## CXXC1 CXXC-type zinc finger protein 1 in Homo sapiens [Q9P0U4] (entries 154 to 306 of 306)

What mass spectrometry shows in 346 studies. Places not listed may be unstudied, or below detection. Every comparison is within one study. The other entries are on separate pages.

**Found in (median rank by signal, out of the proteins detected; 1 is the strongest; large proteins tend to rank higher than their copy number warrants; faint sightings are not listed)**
- T-REx-293 cells [#4800 of 8900 (1 study)]
- iPSC-derived midbrain progenitor cells [#4100 of 6700 (1 study)]
- valve interstitial cells [#4400 of 7600 (1 study)]
- foreskin fibroblasts [#4300 of 7200 (1 study)]
- KM12 cells [#4200 of 6700 (1 study)]
- JeKo-1 cells [#3800 of 5500 (1 study)]
- pericytes (Homo sapiens with Human immunodeficiency virus 1 with Severe acute respiratory syndrome coronavirus 2) [#4100 of 6500 (1 study)]
- SNU-C5 cells (Homo sapiens with Escherichia coli) [#5000 of 9100 (1 study)]
- bone marrow mesenchymal stem cells [#4400 of 7100 (1 study)]
- SNU-C5 cells [#4700 of 8000 (1 study)]
- CD8+ CAR-T cells [#4200 of 6400 (1 study)]
- HaCaT cells (Homo sapiens with Human alphaherpesvirus 1) [#4300 of 6600 (1 study)]
- urothelial cells (Homo sapiens with BK polyomavirus) [#4600 of 7500 (1 study)]
- LS1034 cells [#4700 of 7900 (1 study)]
- head and neck squamous cell carcinoma tumor [#5100 of 9200 (1 study)]
- A549 cells [#4800 of 8000 (8 studies, middle half 4500 to 5100)]
- A549-hACE2 cells (Homo sapiens with Severe acute respiratory syndrome coronavirus 2) [#4400 of 6700 (1 study)]
- Huh7 cells (Homo sapiens with MERS coronavirus) [#4400 of 6900 (1 study)]
- bone marrow plasma cells [#4100 of 5900 (1 study)]
- osteoblasts [#4500 of 7100 (1 study)]
- midbrain organoids [#4200 of 6300 (1 study)]
- BT-549 cells [#4600 of 7200 (2 studies, 4500 to 4700)]
- MCF10A cells [#4600 of 7300 (3 studies, 3600 to 5700)]
- A549-hACE2 cells [#4400 of 6700 (1 study)]
- urothelial cells [#4700 of 7500 (1 study)]
- pericytes [#4400 of 6500 (1 study)]
- 1BR3-hTERT cells [#4700 of 7400 (1 study)]
- 293T cells (Homo sapiens with Severe acute respiratory syndrome coronavirus 2) [#4800 of 7600 (1 study)]
- IMR-90 cells [#5000 of 8100 (1 study)]
- cerebral organoids [#4700 of 7200 (2 studies, 4400 to 4900)]
- Huh7 cells [#4800 of 7600 (7 studies, 3700 to 5900)]
- 293T cells [#4800 of 7600 (1 study)]
- HUVEC [#5200 of 8900 (2 studies, 5100 to 5300)]
- ovarian tumor [#5000 of 8100 (2 studies, 4100 to 5900)]
- choroid plexus organoids [#4400 of 6300 (1 study)]
- OVCAR-8 cells [#4500 of 6600 (1 study)]
- SK-MEL-2 cells [#4500 of 6600 (1 study)]
- Flp-In 293 cells [#4900 of 7700 (1 study)]
- SW620 cells [#5000 of 7900 (1 study)]
- QBI-293 cells [#4700 of 7000 (1 study)]
- GAMG cells [#4800 of 7400 (1 study)]
- pancreatic islets [#4700 of 6900 (1 study)]
- Calu-3 cells [#4800 of 7400 (1 study)]
- HFFF-TERT fibroblasts (Homo sapiens with human cytomegalovirus) [#4800 of 7300 (1 study)]
- HFFF-TERT fibroblasts (Homo sapiens with Human betaherpesvirus 5) [#5000 of 7800 (1 study)]
- H441 cells [#5000 of 7700 (2 studies, 4700 to 5200)]
- A2780 cells [#4800 of 7300 (1 study)]
- VCaP cells [#4800 of 7100 (1 study)]
- T47D cells [#4700 of 6900 (1 study)]
- hESC-derived organoids [#4800 of 7200 (1 study)]
- iPSC-derived dopaminergic neurons [#5300 of 8800 (1 study)]
- EBC-1 cells [#4800 of 7100 (1 study)]
- Huh7 cells (Homo sapiens with Severe acute respiratory syndrome coronavirus 2) [#5000 of 7600 (1 study)]
- kidney tubular epithelial cells [#5500 of 9200 (1 study)]
- SaOS-2 cells [#4800 of 7000 (1 study)]
- exocrine pancreas [#4700 of 6700 (1 study)]
- LNCaP cells [#5000 of 7600 (2 studies, 3900 to 6100)]
- cultured breast cell line [#4800 of 6900 (1 study)]
- renal proximal tubular epithelial cells [#5000 of 7500 (1 study)]
- renal proximal tubular epithelial cells (Homo sapiens with BK polyomavirus) [#5000 of 7500 (1 study)]
- DLD-1 cells [#5600 of 9300 (2 studies, 5600 to 5700)]
- TT cells [#5300 of 8100 (1 study)]
- NCI-H1568 cells [#4900 of 7200 (1 study)]
- cultured cancer cells [#5300 of 8300 (1 study)]
- HMC3 cells [#5300 of 8100 (2 studies, 5100 to 5500)]
- WM239A cells [#5000 of 7200 (1 study)]
- PC-3 cells [#5200 of 7500 (4 studies, 3400 to 6200)]
- HT-29 cells [#5500 of 8600 (2 studies, 5100 to 6000)]
- iPSC-derived retinal pigment epithelium [#5200 of 7600 (1 study)]
- Calu-3 cells (Homo sapiens with Severe acute respiratory syndrome coronavirus 2) [#5200 of 7500 (2 studies, 5100 to 5300)]
- lung [#6000 of 9800 (2 studies, 5600 to 6400)]
- SK-MEL-147 cells [#5400 of 8000 (1 study)]
- KYSE-270 cells [#5500 of 8300 (1 study)]
- NCI-H2030 cells [#5400 of 7900 (1 study)]
- colorectal tumor [#6100 of 10000 (1 study)]
- iPSC-derived macrophages [#5900 of 9100 (1 study)]
- BT-20 cells [#5600 of 8100 (1 study)]
- endothelial colony forming cells [#5800 of 8300 (1 study)]
- brain endothelial cells [#5900 of 8500 (1 study)]
- prostate cancer cells [#6500 of 9600 (1 study)]

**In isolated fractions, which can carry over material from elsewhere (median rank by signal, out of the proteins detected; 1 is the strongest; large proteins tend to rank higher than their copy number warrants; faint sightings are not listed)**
- BEAS-2B cells, nucleus [#450 of 3600 (1 study)]
- foreskin fibroblasts, nucleus [#1200 of 4500 (1 study)]

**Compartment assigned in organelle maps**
- nucleus [U2OS cells, NCI-H1568 cells, NCI-H1975 cells, NCI-H2009 cells, NCI-H727 cells, Flp-In 293 cells, HEK293 cells, iNeurons]
- nucleosol [HCC827 cells, MCF7 cells, NCI-H322 cells]

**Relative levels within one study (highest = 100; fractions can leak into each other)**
- autonomic ganglia cancer cell lines 100, haematopoietic and lymphoid cancer cell lines 80, urinary tract cancer cells 73, upper aerodigestive tract cancer cell lines 69, down to pleura cancer cell lines 46
- embryoid bodies 100, induced pluripotent stem cells 82, foreskin fibroblasts 46

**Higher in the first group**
- heat shock vs control — crude chromatin fraction of human HEK293 cells — 2-fold (n=3)
- heat shock followed by recovery vs control — crude chromatin fraction of human HEK293 cells — 1.8-fold (n=3)
- ATG12 knockout vs wild type — day-12 induced neurons derived from human H9 embryonic stem cells — 1.3-fold (n=3)
- M1 polarization (LPS + IFN-gamma) vs M2 polarization (IL-4 + IL-13) — in vitro polarized macrophages derived from blood monocytes of healthy donors — quantified only in M1 macrophages (n=3)
- IFN-γ (48 h) vs no IFN-γ, both with negative control siRNA — human NCI-H1944 lung adenocarcinoma cells — 1.4-fold (n=3)
- 5 uM brequinar (7 days) vs DMSO — human PaTu-8902 pancreatic cancer cells — 1.4-fold (n=3)
- day 18 vs day 0 of neuronal induction, 3D culture — human ReNcell neural stem cells differentiated into neurons — 1.7-fold (n=2)
- differentiated vs undifferentiated, wild type — human SH-SY5Y neuroblastoma cells — 1.8-fold (n=3)

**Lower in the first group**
- EBV infection (4 days) vs uninfected — primary B cells isolated from human peripheral blood and cultured — 1.5-fold (n=3)
- EBV infection (7 days) vs uninfected — primary B cells isolated from human peripheral blood and cultured — 1.7-fold (n=3)
- EBV infection (14 days) vs uninfected — primary B cells isolated from human peripheral blood and cultured — 1.7-fold (n=3)
- EBV infection (28 days) vs uninfected — primary B cells isolated from human peripheral blood and cultured — 1.8-fold (n=3)
- orthochromatic stage vs polychromatophilic stage — FACS-sorted erythroid cells from in vitro differentiation of human CD34+ hematopoietic stem and progenitor cells — 1.5-fold (n=4)
- induced hepatocytes vs iPSCs, both control — induced hepatocytes differentiated from human iPSCs in culture vs human induced pluripotent stem cells — 1.7-fold (n=5)
- iPSC-derived endothelial cells (day 21) vs undifferentiated iPSCs — human iPSC-derived endothelial cells vs human induced pluripotent stem cells — 3.7-fold (n=3)
- day 21 of neuronal differentiation vs undifferentiated iPSCs — human KOLF2.1J iPSCs differentiated into neurons in culture — 1.6-fold (n=5)
- day 28 of neuronal differentiation vs undifferentiated iPSCs — human KOLF2.1J iPSCs differentiated into neurons in culture — 1.5-fold (n=5)
- day 13 of differentiation vs day 0 iPSCs — human Ff-I01 iPSCs differentiated into hepatocyte-like cells in 2D culture — 1.4-fold (n=3)
- day 21 of differentiation vs day 0 iPSCs — human Ff-I01 iPSCs differentiated into hepatocyte-like cells in 2D culture — 1.5-fold (n=3)
- heat shock (2 h recovery) vs mock shock — NP-40-soluble proteins of human K562 cells — 1.9-fold (n=3)
- palbociclib (7 days) vs DMSO, in serum-containing medium — human MDA-MB-231 breast cancer cells — 1.6-fold (n=2)
- palbociclib (7 days) vs DMSO, serum-free medium for the last 24 h — human MDA-MB-231 breast cancer cells — 1.5-fold (n=3)
- day 18 vs day 0 of neuronal induction, 2D culture — human ReNcell neural stem cells differentiated into neurons — 1.5-fold (n=2)
- palbociclib alone (enlarged) vs palbociclib plus Torin1 for 6 days — human RPE1 cells arrested in G1 with palbociclib — 1.6-fold (n=3)
- 10 µM TBBPA vs DMSO (8 days) — in vitro differentiated human SGBS adipocytes — 1.8-fold (n=4)
- H2O2 (60 min) vs untreated — chromatin fraction of human U2OS cells — 2-fold (n=4)
- reconditioning with whole blood vs decellularized — tissue-engineered human veins — 1.3-fold (n=15)

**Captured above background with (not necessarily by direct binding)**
- XIST RNA FISH+ labeling vs control — streptavidin pull-downs of biotinylated proteins from fixed human cultured cells — 2-fold (n=3)
- BirA*-ARGLU1 pull-down vs BirA* alone, both vehicle-treated — BioID streptavidin pull-downs of BirA*-ARGLU1 from human Flp-In T-REx 293 cells vs streptavidin pull-downs of BirA* control from human Flp-In T-REx 293 cells — quantified only in ARGLU1 vehicle (n=2)
- anti-FLAG (FLAG-TCF7L1) pull-down vs IgG control — chromatin immunoprecipitates from doxycycline-induced human H9-TCF7L1 embryonic stem cells — quantified only in FLAG-TCF7L1 (n=3)
- ASH2L IP vs IgG control IP — endogenous immunoprecipitations from human HEK293T cells — quantified only in ASH2L IP (n=3)
- RBBP5 IP vs IgG control IP — endogenous immunoprecipitations from human HEK293T cells — quantified only in RBBP5 IP (n=3)
- SETD1A IP vs IgG control IP — endogenous immunoprecipitations from human HEK293T cells — quantified only in SETD1A IP (n=3)
- H1.2 pull-down vs beads only — Strep-tag pull-downs from human HEK293T cell lysate with recombinant H1.2 bait vs Strep-tag pull-downs from human HEK293T cell lysate with no bait protein — quantified only in H1.2 wild-type (n=3)
- organic solvent extraction of cross-linked nucleic acid-protein complexes vs total cell lysate — human 293T cells — 3.7-fold (n=3)
- ZBTB11-GFP pull-down vs GFP alone — anti-GFP chromatin pull-downs from human HEK293T cells with doxycycline-induced GFP-tagged protein — quantified only in ZBTB11-GFP (n=2)
- double-stranded DNA oligomer 033 pull-down vs beads only — lysates of interferon-treated, differentiated HBV-replicating HepG2H1.3 cells, pulled down with streptavidin beads — quantified only in dsDNA 033 (n=4)
- EV RNA-tagged pull-down vs control, 3 h co-incubation — RNA-binding protein pull-downs from human Jurkat T cells co-incubated with EVs from RBE cells — quantified only in EV RNA 3 h (n=3)
- MYB ChIP vs IgG ChIP, both DMSO-treated — ChIP pull-downs of crosslinked chromatin from human Jurkat cells — 2.1-fold (n=4)
- CXXC1 pull-down vs IgG control — anti-IgG, anti-CXXC1 and anti-SETD1 immunoprecipitations from human multiple myeloma cells — 13-fold (n=4)
- 1 µM XO44 probe vs no probe (DMSO only) — XO44 probe pull-downs from human MV4-11 cells — quantified only in Probe only (n=2)
- V5-CT45 pull-down vs V5 alone — anti-V5 pull-downs from human OVCAR5 ovarian cancer cells — quantified only in OVCAR5 V5-CT45 (n=3)
- YFP-PML pull-down vs wild-type control pull-down, both untreated — anti-GFP nanobody pull-downs from nuclear extracts of human U2OS cells — 2.1-fold (n=4)
- YFP-PML pull-down vs wild-type control pull-down, both treated with 1 uM arsenic for 2 h — anti-GFP nanobody pull-downs from nuclear extracts of human U2OS cells — 2.7-fold (n=4)

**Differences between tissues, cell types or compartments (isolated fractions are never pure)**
- nucleus vs cytosol, resting cells — Homo sapiens CD4+ T cells — 4.1-fold higher (n=3)
- fibroblasts vs iPSCs — Homo sapiens — 1.7-fold lower (n=3)
- foreskin fibroblasts vs H9 embryonic stem cells — Homo sapiens — 1.4-fold lower (n=3)
- foreskin fibroblasts vs HS980 embryonic stem cells — Homo sapiens — 1.4-fold lower (n=3)
- nuclear vs cytoplasmic fraction, mock-infected — Homo sapiens foreskin fibroblasts — 3-fold higher (n=3)
- nuclear fraction vs cytoplasmic fraction — Homo sapiens HEK293F cells — quantified only in nucleus input (n=4)

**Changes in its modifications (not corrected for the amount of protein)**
- S124 phosphorylation (Q9P0U4): 10% serum (10 min) vs untreated — human MIA PaCa-2 cells — 7-fold higher (n=4)
- S19 phosphorylation (Q9P0U4): copanlisib plus subasumstat (24 h) vs vehicle control (24 h) — human pancreatic ductal adenocarcinoma cells — 1.5-fold higher (n=3)
- S224 phosphorylation (Q9P0U4): 10% serum (10 min) vs untreated — human HaCaT cells — 23-fold lower (n=4)
- S224 phosphorylation (Q9P0U4): SCF (8 min) vs untreated — human skin-derived mast cells cultured from skin — 3.1-fold higher (n=3)
- S224 phosphorylation (Q9P0U4): SCF (30 min) vs untreated — human skin-derived mast cells cultured from skin — 4-fold higher (n=3)
- S224 phosphorylation (Q9P0U4): SCF (8 min) vs untreated — human skin-derived mast cells cultured from foreskin tissue — 3.1-fold higher (n=3)
- S224 phosphorylation (Q9P0U4): SCF (30 min) vs untreated — human skin-derived mast cells cultured from foreskin tissue — 4-fold higher (n=3)
- S263 and/or S264 and/or T265 phosphorylation (Q9P0U4): activation for 15 min vs unstimulated — human Jurkat T cells — 2.4-fold higher (n=3)
- S263 and/or S264 and/or T265 phosphorylation (Q9P0U4): activation for 18 h vs unstimulated — human Jurkat T cells — 2.1-fold higher (n=3)
- S6 phosphorylation (Q9P0U4): SCF (30 min) vs untreated — human skin-derived mast cells cultured from skin — 2.1-fold lower (n=3)
- S6 phosphorylation (Q9P0U4): SCF (30 min) vs untreated — human skin-derived mast cells cultured from foreskin tissue — 2.1-fold lower (n=3)
- S99 phosphorylation (Q9P0U4): 4 days vs 0 min of differentiation — human pluripotent stem cells differentiating into cerebral organoids — 1.4-fold higher (n=4)
- T150 phosphorylation (Q9P0U4): 10% serum (10 min) vs untreated — human DLD-1 cells — 11-fold lower (n=4)
- T227 phosphorylation (Q9P0U4): 10% serum (10 min) vs untreated — human MIA PaCa-2 cells — 7.2-fold higher (n=4)
- T227 phosphorylation (Q9P0U4): additional 10% serum (10 min) vs untreated — human SU-DHL-4 cells — 6.6-fold lower (n=4)
- Y405 tyrosine phosphorylation (Q9P0U4): CSK inhibitor (120 min) vs DMSO — human DOHH2 B-cell lymphoma cells — 2.7-fold lower (n=3)
- Y405 phosphorylation (Q9P0U4): imatinib-resistant ImR vs parental K562, both drug-free — human K562 chronic myeloid leukemia cells and their imatinib-resistant derivative ImR — 2-fold higher (n=4)